Title: pfn-1 – Profilin-1 in Caenorhabditis elegans

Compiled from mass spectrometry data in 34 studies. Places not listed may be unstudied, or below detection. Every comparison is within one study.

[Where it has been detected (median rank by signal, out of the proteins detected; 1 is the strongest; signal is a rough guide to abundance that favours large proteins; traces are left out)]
whole worm; rank 53 of 1400 (1 study)
embryo; rank 85 of 1900 (1 study)
whole organism; rank 140 of 4100 (6 studies, 88 to 310)
whole body; rank 230 of 4900 (10 studies, middle half 180 to 300)
whole animal; rank 310 of 4700 (4 studies, 210 to 480)
dauer larva; rank 280 of 3100 (1 study)
gonad; rank 270 of 2500 (1 study)
adult worm; rank 240 of 2100 (1 study)
L4 larva; rank 410 of 3800 (2 studies, 410 to 420)
intestine; rank 310 of 2100 (1 study)
gravid adult; rank 420 of 3400 (1 study)
germline; rank 200 of 720 (1 study)
larva; rank 450 of 3300 (1 study)
young adult; rank 680 of 3000 (4 studies, 340 to 900)

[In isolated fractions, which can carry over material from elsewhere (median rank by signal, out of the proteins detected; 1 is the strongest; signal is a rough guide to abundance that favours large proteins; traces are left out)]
whole-animal lysate, soluble fraction; rank 160 of 4000 (1 study)
whole animal, insoluble fraction; rank 270 of 3900 (1 study)
L4 larva, mitochondria; rank 450 of 5900 (1 study)
whole-animal lysate, insoluble fraction; rank 380 of 2700 (1 study)
whole animal, polysomes; rank 610 of 2900 (1 study)

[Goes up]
adult day 10 vs adult day 1 [single whole adult Caenorhabditis elegans worms]: 1.5x (n=10)

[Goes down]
L3 larvae (exiting dauer) vs dauer larvae [whole daf-2(e1370) mutant Caenorhabditis elegans larvae]: 2.1x (n=3)
added Sip1 vs no added chaperone [insoluble fraction of lysate from non-synchronized hsp-17 deletion Caenorhabditis elegans heated at 37 °C]: 1.5x (n=4)

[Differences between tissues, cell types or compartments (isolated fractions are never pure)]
gonad vs intestine, tissue pooled from five worms [Caenorhabditis elegans]: 1.7x higher (n=4)
gonad vs intestine [Caenorhabditis elegans]: 2.7x higher (n=3)